NBR1 (NBR1 autophagy cargo receptor) in Bos taurus

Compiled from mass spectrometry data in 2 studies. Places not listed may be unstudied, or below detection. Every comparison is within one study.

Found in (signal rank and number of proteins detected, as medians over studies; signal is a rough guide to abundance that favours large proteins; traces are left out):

4-6 cell embryo | rank 520 of 1600 (1 study)
8-12 cell embryo | rank 600 of 1600 (1 study)
embryo | rank 630 of 1700 (1 study)